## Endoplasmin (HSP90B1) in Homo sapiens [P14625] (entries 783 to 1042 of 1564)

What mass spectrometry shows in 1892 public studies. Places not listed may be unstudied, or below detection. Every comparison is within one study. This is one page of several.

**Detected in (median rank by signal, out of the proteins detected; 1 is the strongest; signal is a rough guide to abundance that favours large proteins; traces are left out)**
* CHP-212 cells [no. 120 of 1900 (1 study)]
* left atrium [no. 210 of 5300 (1 study)]
* SNU-475 cells [no. 93 of 1000 (1 study)]
* retina [no. 190 of 4100 (2 studies, 110 to 260)]
* chronic lymphocytic leukemia cells [no. 180 of 3800 (3 studies, 68 to 210)]
* white blood cells [no. 140 of 2100 (2 studies, 120 to 160)]
* thrombus [no. 130 of 1800 (2 studies, 92 to 160)]
* CD4+ T cells [no. 160 of 2700 (5 studies, 120 to 200)]
* memory T cells [no. 230 of 5500 (1 study)]
* frontal lobe [no. 170 of 3000 (1 study)]
* blood neutrophils [no. 190 of 3500 (10 studies, middle half 150 to 210)]
* epidermis [no. 120 of 1400 (4 studies, 81 to 240)]
* aortic valve [no. 200 of 3800 (1 study)]
* vertebral bone [no. 62 of 360 (1 study)]
* 3D intestinal model [no. 110 of 1100 (1 study)]
* brainstem [no. 210 of 4000 (1 study)]
* intervertebral disc [no. 120 of 1400 (1 study)]
* epidermis of skin equivalent [no. 200 of 3700 (1 study)]
* WM989-A6-G3 cells [no. 58 of 280 (1 study)]
* umbilical cord blood [no. 160 of 2200 (1 study)]
* skin [no. 150 of 1800 (15 studies, middle half 100 to 200)]
* cerebral cortex [no. 240 of 4600 (6 studies, 150 to 360)]
* kidney stone [no. 74 of 400 (1 study)]
* seminal vesicle [no. 160 of 1800 (1 study)]
* CD3+ T cells [no. 210 of 3100 (1 study)]
* coronary artery [no. 110 of 880 (1 study)]
* outer annulus fibrosus [no. 140 of 1500 (1 study)]
* left ventricle [no. 270 of 5000 (5 studies, 220 to 490)]
* 3D intestinal model (Homo sapiens with Entamoeba histolytica) [no. 130 of 1200 (1 study)]
* frontal cortex [no. 230 of 3500 (6 studies, 110 to 410)]
* uterosacral ligament [no. 110 of 870 (1 study)]
* melanoma tumor [no. 200 of 2700 (1 study)]
* anus [no. 200 of 2600 (1 study)]
* gingiva [no. 150 of 1400 (1 study)]
* naive T cells [no. 290 of 5400 (1 study)]
* vestibular schwannoma [no. 92 of 530 (1 study)]
* abdominal aorta [no. 98 of 600 (1 study)]
* MCF7-TR cells [no. 140 of 1300 (1 study)]
* heart left ventricle [no. 220 of 3100 (5 studies, 160 to 540)]
* gingival crevicular fluid (Homo sapiens with microbial community) [no. 200 of 2500 (1 study)]
* myocardium [no. 220 of 2800 (1 study)]
* hippocampus [no. 270 of 4100 (4 studies, 100 to 350)]
* upper respiratory tract swabs (Homo sapiens with Severe acute respiratory syndrome coronavirus 2) [no. 150 of 1200 (1 study)]
* mural thrombus [no. 180 of 1700 (1 study)]
* carotid artery [no. 150 of 1200 (2 studies, 110 to 190)]
* mammary gland [no. 130 of 950 (1 study)]
* temporal cortex [no. 300 of 4800 (2 studies, 180 to 420)]
* brain [no. 270 of 3800 (5 studies, 150 to 520)]
* tumor interstitial fluid [no. 160 of 1400 (2 studies, 64 to 260)]
* dermis [no. 190 of 1800 (2 studies, 170 to 200)]
* olfactory bulb [no. 240 of 3000 (2 studies, 190 to 290)]
* dentin [no. 49 of 120 (1 study)]
* B-ALL cells [no. 200 of 1800 (1 study)]
* skin organoid epidermis [no. 390 of 7100 (1 study)]
* temporal lobe [no. 280 of 3800 (1 study)]
* entorhinal cortex [no. 320 of 4800 (1 study)]
* right atrial appendage [no. 290 of 3900 (1 study)]
* uterine fluid [no. 230 of 2400 (1 study)]
* trigeminal ganglion [no. 220 of 2300 (1 study)]
* glomeruli [no. 120 of 610 (4 studies)]
* lung fibroblasts on scaffold [no. 94 of 390 (1 study)]
* dermal interstitial fluid [no. 170 of 1300 (1 study)]
* medulla oblongata [no. 260 of 2900 (1 study)]
* middle temporal gyrus [no. 280 of 3200 (1 study)]
* jaw bone [no. 66 of 190 (1 study)]
* appendix [no. 220 of 2000 (1 study)]
* substantia nigra [no. 280 of 3200 (4 studies, 210 to 340)]
* peritoneum [no. 89 of 320 (1 study)]
* Hs68 cells [no. 170 of 1200 (1 study)]
* leukocytes [no. 150 of 880 (1 study)]
* perirhinal cortex [no. 350 of 4900 (1 study)]
* occipital cortex [no. 310 of 3800 (1 study)]
* regulatory T cells [no. 280 of 3100 (1 study)]
* muscle-tendon tissue [no. 280 of 3000 (1 study)]
* SupT1 cells [no. 240 of 2300 (1 study)]
* conventional CD4+ T cells [no. 280 of 3000 (1 study)]
* parietal cortex [no. 320 of 3700 (1 study)]
* HEK293T cells (Homo sapiens with Human immunodeficiency virus 2) [no. 150 of 820 (1 study)]
* articular cartilage [no. 140 of 630 (3 studies, 40 to 260)]
* sensorimotor cortex [no. 310 of 3200 (1 study)]
* cultured breast cell line [no. 460 of 6900 (1 study)]
* HEK293T cells (Homo sapiens with Human immunodeficiency virus 1) [no. 160 of 800 (1 study)]
* epithelial cells [no. 300 of 2900 (1 study)]
* vertebral bone marrow [no. 150 of 760 (1 study)]
* sural nerve [no. 170 of 920 (1 study)]
* femoral artery [no. 340 of 3600 (1 study)]
* neural retina [no. 160 of 810 (1 study)]
* interventricular septum [no. 420 of 5400 (1 study)]
* umbilical artery [no. 130 of 500 (1 study)]
* Purkinje cells [no. 330 of 3400 (1 study)]
* right ventricle myocardium [no. 290 of 2600 (1 study)]
* inner annulus fibrosus [no. 180 of 970 (1 study)]
* cerebral thrombus [no. 130 of 530 (1 study)]
* medial ganglionic eminence [no. 160 of 760 (1 study)]
* lateral ganglionic eminence [no. 160 of 770 (1 study)]
* sonicate fluid [no. 260 of 1900 (2 studies, 91 to 420)]
* cerebellar cortex [no. 200 of 1100 (2 studies, 180 to 230)]
* sweat [no. 180 of 920 (2 studies, 160 to 200)]
* left ventricle myocardium [no. 310 of 2700 (3 studies, 260 to 420)]
* cerebellum [no. 370 of 3700 (5 studies, 170 to 550)]
* arterial media [no. 160 of 670 (1 study)]
* heart [no. 320 of 2800 (5 studies, 100 to 530)]
* stratum corneum [no. 380 of 3500 (1 study)]
* ocular surface [no. 260 of 1600 (1 study)]
* NP/inner annulus fibrosus [no. 200 of 990 (1 study)]
* tear fluid [no. 340 of 2700 (6 studies, 140 to 660)]
* cerebellar white matter [no. 200 of 890 (1 study)]
* prefrontal cortex [no. 280 of 1600 (3 studies, 150 to 330)]
* lymph [no. 110 of 250 (1 study)]
* inner limiting membrane [no. 190 of 670 (1 study)]
* bone marrow-derived mesenchymal stromal cells [no. 180 of 650 (1 study)]
* amniotic fluid cells [no. 310 of 1800 (3 studies, 44 to 330)]
* amygdala [no. 300 of 1700 (1 study)]
* nucleus pulposus [no. 210 of 830 (1 study)]
* white matter [no. 330 of 2000 (6 studies, 210 to 510)]
* nasal secretions [no. 280 of 1400 (1 study)]
* dorsal subventricular zone [no. 220 of 770 (1 study)]
* saliva (microbial community with Homo sapiens) [no. 280 of 1200 (2 studies, 230 to 330)]
* soleus muscle [no. 550 of 4700 (2 studies, 430 to 670)]
* striatum [no. 250 of 840 (1 study)]
* bronchoalveolar lavage fluid [no. 380 of 1800 (5 studies, 100 to 1000)]
* spinal cord [no. 250 of 820 (1 study)]
* sputum [no. 390 of 1800 (3 studies, 220 to 470)]
* cervix [no. 190 of 460 (1 study)]
* tear fluid and conjunctival cells [no. 300 of 1100 (1 study)]
* motor cortex [no. 520 of 3000 (1 study)]
* lymph node perfusate [no. 360 of 1500 (1 study)]
* bronchoalveolar lavage fluid (Homo sapiens with Severe acute respiratory syndrome coronavirus 2) [no. 260 of 720 (1 study)]
* bone marrow reticulocytes [no. 400 of 1700 (1 study)]
* cerebral arteries [no. 210 of 430 (1 study)]
* blood [no. 600 of 3400 (1 study)]
* surgical drain fluid [no. 420 of 1700 (1 study)]
* vitreous humor [no. 260 of 600 (2 studies, 220 to 300)]
* drain fluid [no. 420 of 1500 (1 study)]
* intracranial artery [no. 220 of 420 (1 study)]
* brain capillary [no. 210 of 390 (1 study)]
* brain parenchyma [no. 260 of 570 (1 study)]
* peripheral nerve [no. 230 of 450 (1 study)]
* bile [no. 500 of 2000 (2 studies, 420 to 570)]
* infected red blood cells (Plasmodium falciparum with Homo sapiens) [no. 480 of 1900 (1 study)]
* breast milk [no. 240 of 460 (1 study)]
* subplate [no. 330 of 830 (1 study)]
* red blood cells [no. 260 of 520 (4 studies, 110 to 530)]
* gingival crevicular fluid [no. 340 of 880 (1 study)]
* follicular fluid [no. 380 of 980 (1 study)]
* urine [no. 580 of 2100 (6 studies, 170 to 1300)]
* blood plasma [no. 310 of 590 (11 studies, middle half 230 to 350)]
* blood serum [no. 290 of 520 (7 studies, 160 to 390)]
* stool [no. 250 of 370 (1 study)]
* skeletal muscle [no. 610 of 2100 (16 studies, middle half 470 to 850)]
* skeletal muscle fibers [no. 610 of 2200 (7 studies, 440 to 1100)]
* cerebrospinal fluid [no. 400 of 900 (21 studies, middle half 340 to 450)]
* skin dermal-epidermal junction [no. 430 of 920 (1 study)]
* saliva [no. 400 of 770 (9 studies, middle half 340 to 440)]
* aqueous humor [no. 610 of 1500 (2 studies, 430 to 800)]
* wound fluid [no. 470 of 750 (1 study)]
* mammary xenograft tumor (Homo sapiens with Mus musculus) [no. 1700 of 8100 (1 study)]
* type 2 skeletal muscle fibers [no. 910 of 1900 (1 study)]
* type 1 skeletal muscle fibers [no. 990 of 1900 (1 study)]
* dental plaque (microbial community with Homo sapiens) [no. 1200 of 2500 (1 study)]

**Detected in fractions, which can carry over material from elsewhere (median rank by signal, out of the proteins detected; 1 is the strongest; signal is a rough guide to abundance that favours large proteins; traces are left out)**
* Huh7 cells, cytoplasm [no. 5 of 5700 (1 study)]
* HEK293T cells, REEP5-positive ER membrane vesicles [no. 4 of 3700 (1 study)]
* HEK293T cells, SEC61b-positive ER membrane vesicles [no. 3 of 1700 (1 study)]
* L363 cells, cell surface [no. 4 of 3000 (1 study)]
* PC-3 cells, membranes [no. 5 of 4600 (1 study)]
* HEK293T cells, gel filtration complex fractions [no. 3 of 1500 (1 study)]
* myeloma plasma cells, cell surface [no. 4 of 2000 (1 study)]
* liver, microsomes [no. 6 of 3800 (1 study)]
* K562 cells, mitochondria [no. 6 of 3100 (1 study)]
* fibroblasts, organelles [no. 9 of 6700 (1 study)]
* plasma cells, cell surface [no. 7 of 3500 (1 study)]
* retinal pigment epithelium, mitochondria-enriched fraction [no. 8 of 4100 (1 study)]
* K562 cells, mitochondria soluble fraction [no. 6 of 2200 (1 study)]
* CD138+ myeloma plasma cells, cell surface [no. 3 of 510 (1 study)]
* adipocytes, mitochondria [no. 6 of 2000 (1 study)]
* fibroblasts, organelles (Homo sapiens with Murine respirovirus) [no. 11 of 6700 (1 study)]
* DOK cells, migrasomes [no. 7 of 2300 (1 study)]
* K562 cells, lysosomal insoluble fraction [no. 9 of 3600 (1 study)]
* HEK293F cells, microsomes [no. 9 of 3500 (1 study)]
* SH-SY5Y cells, plasma membrane [no. 11 of 4600 (1 study)]
* fibroblasts, mitochondria-enriched membranes [no. 9 of 3100 (1 study)]
* Ewing sarcoma xenograft tumors, plasma membrane (Homo sapiens with Mus musculus) [no. 7 of 1800 (1 study)]
* glomerulus, cellular fraction [no. 8 of 2300 (1 study)]
* Kelly cells, plasma membrane [no. 10 of 3400 (1 study)]
* metastatic melanoma tissue, extracellular vesicles [no. 14 of 6000 (1 study)]
* HEK293 cells, soluble fraction [no. 12 of 4300 (1 study)]
* SH-SY5Y cells, extracellular neuromelanin-like granules [no. 8 of 1900 (1 study)]
* HBEC34-KT cells, culture medium [no. 7 of 1400 (1 study)]
* iPSC-derived cortical neurons, insoluble fraction [no. 11 of 3200 (1 study)]
* AMO-1 cells, cell surface [no. 10 of 2600 (3 studies, 4 to 28)]
* MOLM-13 cells, mitochondria [no. 9 of 2100 (1 study)]
* K562 cells, lysosomes [no. 12 of 3700 (1 study)]
* NB-EBC1 cells, plasma membrane [no. 14 of 5000 (1 study)]
* engineered vascular tissue, soluble extract [no. 19 of 8100 (1 study)]
* HEK293T cells, microsomes [no. 17 of 6400 (1 study)]
* pancreatic cancer cells, culture medium [no. 8 of 1300 (1 study)]
* RPMI 8226 cells, cell surface [no. 12 of 2900 (2 studies, 9 to 15)]
* fibroblasts, nucleus (Homo sapiens with Murine respirovirus) [no. 19 of 6600 (1 study)]
* fibroblasts, nucleus [no. 19 of 6600 (1 study)]
* umbilical vein endothelial cells, mitochondria [no. 13 of 2900 (1 study)]
* BV-173 cells, cell surface [no. 13 of 2500 (1 study)]
* neuroblastoma xenograft, plasma membrane [no. 17 of 4300 (1 study)]
* kidney organoids, cellular fraction [no. 17 of 4100 (1 study)]
* HepG2 cells, mitochondria [no. 11 of 1700 (1 study)]
* glioblastoma cells, mitochondria-associated membranes [no. 24 of 7500 (1 study)]
* U2OS cells, mitochondria-enriched membranes [no. 18 of 3900 (1 study)]
* HEK293 cells, mitochondria [no. 16 of 2900 (7 studies, 7 to 500)]
* foreskin fibroblasts, cytoplasm [no. 23 of 5900 (1 study)]
* appendix, lysosome-enriched fraction [no. 15 of 2100 (1 study)]
* stomach, ultrafiltrate below 10 kDa [no. 14 of 1700 (1 study)]
* pancreatic cancer stem cells, culture medium [no. 13 of 1400 (1 study)]
* NGP cells, plasma membrane [no. 26 of 5500 (1 study)]
* HEK293F cells, cytoplasm [no. 27 of 5700 (1 study)]
* K562 cells, mitochondria insoluble fraction [no. 19 of 2700 (1 study)]
* fibroblasts, mitochondria [no. 18 of 2300 (1 study)]
* IMR-5 cells, plasma membrane [no. 25 of 4500 (1 study)]
* 16HBE14o- cells, microvesicles [no. 23 of 3800 (1 study)]
* kidney tubulointerstitium, cellular fraction [no. 17 of 2000 (1 study)]
* engineered vascular tissue, ECM-enriched extract (guanidine) [no. 35 of 7800 (1 study)]
* PC-3 cells, extracellular vesicles [no. 25 of 3600 (1 study)]
* induced pluripotent stem cells, mitochondria-enriched membranes [no. 24 of 3300 (1 study)]
* HCC4018 cells, culture medium [no. 16 of 1500 (1 study)]
* HAP1 cells, mitochondria [no. 22 of 2700 (1 study)]
* K562 cells, NP-40-soluble fraction [no. 31 of 5400 (1 study)]
* SUP-B15 cells, cell surface [no. 21 of 2300 (1 study)]
* hippocampus, RIPA buffer extract [no. 28 of 4200 (1 study)]
* LAPC-4 cells, extracellular vesicles [no. 33 of 5600 (1 study)]
* stomach, ultrafiltrate fraction (<10 kDa) [no. 9 of 410 (1 study)]
* MM.1S cells, cell surface [no. 24 of 2900 (1 study)]
* MCF7 cells, membrane and organelle fraction [no. 19 of 1800 (1 study)]
* HEK293T cells, lysosomes [no. 24 of 2700 (1 study)]
* trophectoderm stem cells, nanovesicles [no. 21 of 2100 (1 study)]
* SK-N-BE(2)-C cells, plasma membrane [no. 33 of 4900 (1 study)]
* placenta, culture medium [no. 9 of 360 (1 study)]
* TOM-1 cells, cell surface [no. 23 of 2300 (1 study)]
* SK-N-AS cells, plasma membrane [no. 33 of 4400 (1 study)]
* HCT116 cells, cytoplasm [no. 28 of 3000 (2 studies, 20 to 36)]
* U2OS cells, mitochondria [no. 24 of 2100 (1 study)]
* endothelial cells, soluble fraction [no. 12 of 530 (1 study)]
* prostate cancer cells, culture medium [no. 32 of 3600 (2 studies, 25 to 38)]
* HEK293 cells, exported nanoparticle-condensate complexes [no. 27 of 2500 (1 study)]
* umbilical vein endothelial cells, mitochondria (Homo sapiens with Acinetobacter baumannii) [no. 28 of 2600 (1 study)]
* kidney organoids, extracellular matrix [no. 33 of 3500 (1 study)]
* 16HBE14o- cells, microvesicles (Homo sapiens with Mycobacteroides abscessus) [no. 38 of 4500 (1 study)]
* NCCIT cells, membranes [no. 33 of 3400 (1 study)]
* BJ fibroblasts, protein aggregates [no. 22 of 1500 (1 study)]
* liver, low-speed pellet [no. 35 of 3600 (1 study)]
* Caco-2 cells, membranes [no. 30 of 2600 (1 study)]
* trophectoderm stem cells, cell surface [no. 19 of 1000 (1 study)]
* BEAS-2B cells, cytoplasm [no. 38 of 3800 (1 study)]
* MDA-MB-231 cells, membranes [no. 41 of 4300 (1 study)]
* EBV B lymphoblastoid cells, cell surface [no. 33 of 2700 (1 study)]
* HPDE cells, culture medium [no. 28 of 2000 (1 study)]
* NBL-S cells, plasma membrane [no. 47 of 4800 (1 study)]
* lung adenocarcinoma cell lines, membranes [no. 32 of 2200 (1 study)]
* pancreatic cancer cell lines, cell surface [no. 41 of 3600 (1 study)]
* IMR-90 cells, lysosomes [no. 27 of 1300 (1 study)]
* U2OS cells, mitochondrial membranes [no. 45 of 3600 (1 study)]
* SiHa cells, cytoplasm [no. 35 of 2200 (1 study)]
* C-33 A cells, cytoplasm [no. 38 of 2300 (1 study)]